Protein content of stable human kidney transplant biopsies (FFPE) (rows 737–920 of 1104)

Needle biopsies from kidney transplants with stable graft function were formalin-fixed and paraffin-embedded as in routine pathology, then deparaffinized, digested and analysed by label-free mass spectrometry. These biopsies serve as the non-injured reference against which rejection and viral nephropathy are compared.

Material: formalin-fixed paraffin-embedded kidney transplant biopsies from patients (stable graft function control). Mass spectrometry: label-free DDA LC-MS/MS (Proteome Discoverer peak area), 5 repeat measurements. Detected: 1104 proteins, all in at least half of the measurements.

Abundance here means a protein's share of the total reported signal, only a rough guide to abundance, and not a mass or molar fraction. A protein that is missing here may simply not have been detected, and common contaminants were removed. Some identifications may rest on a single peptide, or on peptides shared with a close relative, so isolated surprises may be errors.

| Symbol | Protein id | Name | Abundance (ppm) | Seen in |
| --- | --- | --- | --- | --- |
| NPEPPS | P55786 | Puromycin-sensitive aminopeptidase | 120 | 4/5 |
| PCBP2 | Q15366 | Poly(rC)-binding protein 2 | 120 | 3/5 |
| VPS35 | Q96QK1 | Vacuolar protein sorting-associated protein 35 | 120 | 5/5 |
| CAPN2 | P17655 | Calpain-2 catalytic subunit | 120 | 4/5 |
| S100A6 | P06703 | Protein S100-A6 | 120 | 5/5 |
| TMEM205 | Q6UW68 | Transmembrane protein 205 | 120 | 4/5 |
| GAMT | Q14353 | Guanidinoacetate N-methyltransferase | 120 | 3/5 |
| HSPA12A | O43301 | Heat shock 70 kDa protein 12A | 120 | 5/5 |
| DDX39B | Q13838 | Spliceosome RNA helicase DDX39B | 110 | 3/5 |
| WDR1 | O75083 | WD repeat-containing protein 1 | 110 | 4/5 |
| SCP2 | P22307 | Sterol carrier protein 2 | 110 | 5/5 |
| ACSS3 | Q9H6R3 | Acyl-CoA synthetase short-chain family member 3, mitochondrial | 110 | 4/5 |
| HSDL2 | Q6YN16 | Hydroxysteroid dehydrogenase-like protein 2 | 110 | 4/5 |
| NDRG1 | Q92597 | Protein NDRG1 | 110 | 5/5 |
| HK1 | P19367 | Hexokinase-1 | 110 | 4/5 |
| LMNB2 | Q03252 | Lamin-B2 | 110 | 5/5 |
| ACY3 | Q96HD9 | N-acyl-aromatic-L-amino acid amidohydrolase (carboxylate-forming) | 110 | 4/5 |
| APOA4 | P06727 | Apolipoprotein A-IV | 110 | 4/5 |
| RBP5 | P82980 | Retinol-binding protein 5 | 110 | 5/5 |
| SPRYD4 | Q8WW59 | SPRY domain-containing protein 4 | 110 | 5/5 |
| RPL10 | P27635 | Large ribosomal subunit protein uL16 | 110 | 3/5 |
| LONP1 | P36776 | Lon protease homolog, mitochondrial | 110 | 5/5 |
| FN3K | Q9H479 | Fructosamine-3-kinase | 110 | 4/5 |
| FSCN1 | Q16658 | Fascin | 110 | 4/5 |
| AFG3L2 | Q9Y4W6 | Mitochondrial inner membrane m-AAA protease component AFG3L2 | 110 | 4/5 |
| DIABLO | Q9NR28 | Diablo IAP-binding mitochondrial protein | 110 | 3/5 |
| IGHA1 | P01876 | Immunoglobulin heavy constant alpha 1 | 110 | 3/5 |
| GPX1 | P07203 | Glutathione peroxidase 1 | 110 | 4/5 |
| RARS1 | P54136 | Arginine--tRNA ligase, cytoplasmic | 110 | 5/5 |
| AP2A2 | O94973 | AP-2 complex subunit alpha-2 | 110 | 5/5 |
| TBCA | O75347 | Tubulin-specific chaperone A | 100 | 3/5 |
| ADD1 | P35611 | Alpha-adducin | 100 | 4/5 |
| SNX3 | O60493 | Sorting nexin-3 | 100 | 3/5 |
| GPD1L | Q8N335 | Glycerol-3-phosphate dehydrogenase 1-like protein | 100 | 4/5 |
| CALD1 | Q05682 | Caldesmon | 100 | 5/5 |
| AP1B1 | Q10567 | AP-1 complex subunit beta-1 | 100 | 3/5 |
| RDH11 | Q8TC12 | Retinol dehydrogenase 11 | 100 | 5/5 |
| DNM1 | Q05193 | Dynamin-1 | 100 | 3/5 |
| COX5B | P10606 | Cytochrome c oxidase subunit 5B, mitochondrial | 100 | 4/5 |
| PABPC1 | P11940 | Polyadenylate-binding protein 1 | 100 | 4/5 |
| TCP1 | P17987 | T-complex protein 1 subunit alpha | 100 | 5/5 |
| CNN3 | Q15417 | Calponin-3 | 100 | 5/5 |
| AKR1B1 | P15121 | Aldo-keto reductase family 1 member B1 | 100 | 3/5 |
| PDCD6IP | Q8WUM4 | Programmed cell death 6-interacting protein | 100 | 4/5 |
| ANP32CP | O43423 | Putative uncharacterized protein ANP32CP | 99 | 3/5 |
| PTGDS | P41222 | Prostaglandin-H2 D-isomerase | 99 | 3/5 |
| NDUFA12 | Q9UI09 | NADH dehydrogenase [ubiquinone] 1 alpha subcomplex subunit 12 | 98 | 3/5 |
| FIS1 | Q9Y3D6 | Mitochondrial fission 1 protein | 97 | 5/5 |
| NDUFB7 | P17568 | NADH dehydrogenase [ubiquinone] 1 beta subcomplex subunit 7 | 97 | 5/5 |
| BGN | P21810 | Biglycan | 97 | 3/5 |
| PICALM | Q13492 | Phosphatidylinositol-binding clathrin assembly protein | 97 | 4/5 |
| AMN | Q9BXJ7 | Protein amnionless | 97 | 5/5 |
| RPL27A | P46776 | Large ribosomal subunit protein uL15 | 96 | 3/5 |
| PSMA3 | P25788 | Proteasome subunit alpha type-3 | 96 | 5/5 |
| ABHD11 | Q8NFV4 | sn-1-specific diacylglycerol lipase ABHD11 | 96 | 3/5 |
| CMPK1 | P30085 | UMP-CMP kinase | 96 | 4/5 |
| CHP1 | Q99653 | Calcineurin B homologous protein 1 | 96 | 4/5 |
| GLDC | P23378 | Glycine dehydrogenase (decarboxylating), mitochondrial | 95 | 3/5 |
| HNRNPH2 | P55795 | Heterogeneous nuclear ribonucleoprotein H2 | 95 | 3/5 |
| RTN4 | Q9NQC3 | Reticulon-4 | 95 | 3/5 |
| GNAS | P63092 | Guanine nucleotide-binding protein G(s) subunit alpha isoforms short | 95 | 4/5 |
| IMPA2 | O14732 | Inositol monophosphatase 2 | 95 | 5/5 |
| SAR1B | Q9Y6B6 | Small COPII coat GTPase SAR1B | 95 | 3/5 |
| SUOX | P51687 | Sulfite oxidase, mitochondrial | 94 | 5/5 |
| SERPINH1 | P50454 | Serpin H1 | 94 | 3/5 |
| NONO | Q15233 | Non-POU domain-containing octamer-binding protein | 94 | 5/5 |
| C4A | P0C0L4 | Complement C4-A | 94 | 3/5 |
| NES | P48681 | Nestin | 94 | 4/5 |
| TMT1B | Q6UX53 | Thiol S-methyltransferase TMT1B | 94 | 4/5 |
| RPS19 | P39019 | Small ribosomal subunit protein eS19 | 94 | 4/5 |
| NDUFA4 | O00483 | Cytochrome c oxidase subunit NDUFA4 | 93 | 3/5 |
| OGN | P20774 | Mimecan | 93 | 5/5 |
| TIMM50 | Q3ZCQ8 | Mitochondrial import inner membrane translocase subunit TIM50 | 91 | 4/5 |
| EIF2S1 | P05198 | Eukaryotic translation initiation factor 2 subunit 1 | 91 | 4/5 |
| LAMP1 | P11279 | Lysosome-associated membrane glycoprotein 1 | 91 | 3/5 |
| PRKAR2A | P13861 | cAMP-dependent protein kinase type II-alpha regulatory subunit | 91 | 5/5 |
| JUP | P14923 | Junction plakoglobin | 91 | 4/5 |
| COX7A2L | O14548 | Cytochrome c oxidase subunit 7A2-like, mitochondrial | 90 | 4/5 |
| SDR39U1 | Q9NRG7 | Epimerase family protein SDR39U1 | 90 | 5/5 |
| MYL9 | P24844 | Myosin regulatory light polypeptide 9 | 90 | 5/5 |
| VPS26A | O75436 | Vacuolar protein sorting-associated protein 26A | 89 | 5/5 |
| ACTR1A | P61163 | Alpha-centractin | 89 | 4/5 |
| PODXL | O00592 | Podocalyxin | 89 | 5/5 |
| DHX9 | Q08211 | ATP-dependent RNA helicase A | 89 | 5/5 |
| NARS1 | O43776 | Asparagine--tRNA ligase, cytoplasmic | 89 | 3/5 |
| BCKDHA | P12694 | 2-oxoisovalerate dehydrogenase subunit alpha, mitochondrial | 88 | 5/5 |
| ATP5PF | P18859 | ATP synthase peripheral stalk subunit F6, mitochondrial | 87 | 5/5 |
| TMED10 | P49755 | Transmembrane emp24 domain-containing protein 10 | 87 | 4/5 |
| TINAGL1 | Q9GZM7 | Tubulointerstitial nephritis antigen-like | 87 | 4/5 |
| SIAE | Q9HAT2 | Sialate O-acetylesterase | 86 | 4/5 |
| PNPO | Q9NVS9 | Pyridoxine-5'-phosphate oxidase | 86 | 5/5 |
| HSPA4 | P34932 | Heat shock 70 kDa protein 4 | 85 | 5/5 |
| RAB29 | O14966 | Ras-related protein Rab-7L1 | 85 | 5/5 |
| MYO6 | Q9UM54 | Unconventional myosin-VI | 85 | 5/5 |
| CTSZ | Q9UBR2 | Cathepsin Z | 84 | 3/5 |
| XRCC6 | P12956 | X-ray repair cross-complementing protein 6 | 84 | 3/5 |
| CPT1A | P50416 | Carnitine O-palmitoyltransferase 1, liver isoform | 84 | 5/5 |
| NDUFA5 | Q16718 | NADH dehydrogenase [ubiquinone] 1 alpha subcomplex subunit 5 | 83 | 4/5 |
| CTH | P32929 | Cystathionine gamma-lyase | 83 | 5/5 |
| UBE2L5 | A0A1B0GUS4 | Ubiquitin-conjugating enzyme E2 L5 | 83 | 4/5 |
| PRPS2 | P11908 | Ribose-phosphate pyrophosphokinase 2 | 83 | 5/5 |
| SLC13A3 | Q8WWT9 | Na(+)/dicarboxylate cotransporter 3 | 82 | 3/5 |
| RPS3A | P61247 | Small ribosomal subunit protein eS1 | 82 | 5/5 |
| PCBD1 | P61457 | Pterin-4-alpha-carbinolamine dehydratase | 82 | 3/5 |
| ARPC3 | O15145 | Actin-related protein 2/3 complex subunit 3 | 82 | 3/5 |
| HPRT1 | P00492 | Hypoxanthine-guanine phosphoribosyltransferase | 82 | 3/5 |
| UQCR10 | Q9UDW1 | Cytochrome b-c1 complex subunit 9 | 82 | 3/5 |
| CTNNA1 | P35221 | Catenin alpha-1 | 81 | 4/5 |
| ABCD3 | P28288 | ATP-binding cassette sub-family D member 3 | 81 | 4/5 |
| SOD3 | P08294 | Extracellular superoxide dismutase [Cu-Zn] | 80 | 5/5 |
| ACSS1 | Q9NUB1 | Acetyl-coenzyme A synthetase 2-like, mitochondrial | 79 | 4/5 |
| DPP7 | Q9UHL4 | Dipeptidyl peptidase 2 | 79 | 3/5 |
| PPP1CB | P62140 | Serine/threonine-protein phosphatase PP1-beta catalytic subunit | 78 | 3/5 |
| RPL5 | P46777 | Large ribosomal subunit protein uL18 | 78 | 5/5 |
| SNX5 | Q9Y5X3 | Sorting nexin-5 | 78 | 5/5 |
| CLPP | Q16740 | ATP-dependent Clp protease proteolytic subunit, mitochondrial | 77 | 4/5 |
| TPD52L2 | O43399 | Tumor protein D54 | 77 | 4/5 |
| GRPEL1 | Q9HAV7 | GrpE protein homolog 1, mitochondrial | 77 | 4/5 |
| KCTD12 | Q96CX2 | BTB/POZ domain-containing protein KCTD12 | 76 | 5/5 |
| HACD3 | Q9P035 | Very-long-chain (3R)-3-hydroxyacyl-CoA dehydratase 3 | 76 | 4/5 |
| SLC23A1 | Q9UHI7 | Solute carrier family 23 member 1 | 75 | 3/5 |
| PLEC | Q15149 | Plectin | 75 | 5/5 |
| PACSIN2 | Q9UNF0 | Protein kinase C and casein kinase substrate in neurons protein 2 | 75 | 4/5 |
| TGFBI | Q15582 | Transforming growth factor-beta-induced protein ig-h3 | 75 | 5/5 |
| ACP1 | P24666 | Low molecular weight phosphotyrosine protein phosphatase | 74 | 3/5 |
| SLIRP | Q9GZT3 | SRA stem-loop-interacting RNA-binding protein, mitochondrial | 74 | 4/5 |
| IGKV3D-11 | A0A0A0MRZ8 | Immunoglobulin kappa variable 3D-11 | 73 | 4/5 |
| MT-ND2 | P03891 | NADH-ubiquinone oxidoreductase chain 2 | 73 | 3/5 |
| TXNL1 | O43396 | Thioredoxin-like protein 1 | 73 | 5/5 |
| LCP1 | P13796 | Plastin-2 | 72 | 4/5 |
| PSMD6 | Q15008 | 26S proteasome non-ATPase regulatory subunit 6 | 72 | 4/5 |
| PFKM | P08237 | ATP-dependent 6-phosphofructokinase, muscle type | 72 | 5/5 |
| OXCT1 | P55809 | Succinyl-CoA:3-ketoacid coenzyme A transferase 1, mitochondrial | 72 | 5/5 |
| ACAD9 | Q9H845 | Complex I assembly factor ACAD9, mitochondrial | 72 | 3/5 |
| OFD1 | O75665 | Centriole and centriolar satellite protein OFD1 | 72 | 3/5 |
| APEX1 | P27695 | DNA repair nuclease/redox regulator APEX1 | 72 | 3/5 |
| TOLLIP | Q9H0E2 | Toll-interacting protein | 71 | 3/5 |
| MMUT | P22033 | Methylmalonyl-CoA mutase, mitochondrial | 71 | 3/5 |
| SERPINA5 | P05154 | Plasma serine protease inhibitor | 70 | 4/5 |
| DPT | Q07507 | Dermatopontin | 70 | 3/5 |
| TWF1 | Q12792 | Twinfilin-1 | 70 | 5/5 |
| HPCAL1 | P37235 | Hippocalcin-like protein 1 | 70 | 3/5 |
| ASPA | P45381 | Aspartoacylase | 69 | 3/5 |
| PSMD2 | Q13200 | 26S proteasome non-ATPase regulatory subunit 2 | 68 | 5/5 |
| ENTPD5 | O75356 | Nucleoside diphosphate phosphatase ENTPD5 | 68 | 3/5 |
| NCL | P19338 | Nucleolin | 68 | 3/5 |
| GNAQ | P50148 | Guanine nucleotide-binding protein G(q) subunit alpha | 67 | 4/5 |
| PRPS1 | P60891 | Ribose-phosphate pyrophosphokinase 1 | 67 | 4/5 |
| TPMT | P51580 | Thiopurine S-methyltransferase | 67 | 4/5 |
| PSMB5 | P28074 | Proteasome subunit beta type-5 | 66 | 5/5 |
| FGB | P02675 | Fibrinogen beta chain | 66 | 3/5 |
| OPA3 | Q9H6K4 | Optic atrophy 3 protein | 66 | 3/5 |
| PYGB | P11216 | Glycogen phosphorylase, brain form | 66 | 3/5 |
| CCT5 | P48643 | T-complex protein 1 subunit epsilon | 66 | 3/5 |
| NAGLU | P54802 | Alpha-N-acetylglucosaminidase | 66 | 3/5 |
| LETM1 | O95202 | Mitochondrial proton/calcium exchanger protein | 66 | 3/5 |
| ATP6AP1 | Q15904 | V-type proton ATPase subunit S1 | 65 | 3/5 |
| IDH3B | O43837 | Isocitrate dehydrogenase [NAD] subunit beta, mitochondrial | 65 | 3/5 |
| AOC1 | P19801 | Diamine oxidase [copper-containing] | 65 | 3/5 |
| AOC3 | Q16853 | Amine oxidase [copper-containing] 3 | 65 | 3/5 |
| TMED2 | Q15363 | Transmembrane emp24 domain-containing protein 2 | 65 | 3/5 |
| NDUFS7 | O75251 | NADH dehydrogenase [ubiquinone] iron-sulfur protein 7, mitochondrial | 65 | 5/5 |
| AOX1 | Q06278 | Aldehyde oxidase | 65 | 3/5 |
| DDAH2 | O95865 | Putative hydrolase DDAH2 | 64 | 4/5 |
| MPC2 | O95563 | Mitochondrial pyruvate carrier 2 | 64 | 4/5 |
| TSN | Q15631 | Translin | 63 | 3/5 |
| PLPBP | O94903 | Pyridoxal phosphate homeostasis protein | 63 | 5/5 |
| STOM | P27105 | Stomatin | 62 | 5/5 |
| MRPS34 | P82930 | Small ribosomal subunit protein mS34 | 62 | 3/5 |
| LPP | Q93052 | Lipoma-preferred partner | 62 | 4/5 |
| HNRNPH3 | P31942 | Heterogeneous nuclear ribonucleoprotein H3 | 61 | 4/5 |
| AP1G1 | O43747 | AP-1 complex subunit gamma-1 | 61 | 3/5 |
| PSPH | P78330 | Phosphoserine phosphatase | 61 | 3/5 |
| GET3 | O43681 | ATPase GET3 | 61 | 4/5 |
| RPLP2 | P05387 | Large ribosomal subunit protein P2 | 61 | 5/5 |
| SIRT3 | Q9NTG7 | NAD-dependent protein deacetylase sirtuin-3, mitochondrial | 61 | 3/5 |
| NDUFB6 | O95139 | NADH dehydrogenase [ubiquinone] 1 beta subcomplex subunit 6 | 60 | 3/5 |
| NUDT21 | O43809 | Cleavage and polyadenylation specificity factor subunit 5 | 60 | 3/5 |
| PDLIM5 | Q96HC4 | PDZ and LIM domain protein 5 | 60 | 3/5 |
| PSMD14 | O00487 | 26S proteasome non-ATPase regulatory subunit 14 | 60 | 3/5 |
| PARVA | Q9NVD7 | Alpha-parvin | 59 | 3/5 |
| DGLUCY | Q7Z3D6 | D-glutamate cyclase, mitochondrial | 59 | 4/5 |
| PDK3 | Q15120 | [Pyruvate dehydrogenase (acetyl-transferring)] kinase isozyme 3, mitochondrial | 59 | 4/5 |
| DHTKD1 | Q96HY7 | 2-oxoadipate dehydrogenase complex component E1 | 59 | 4/5 |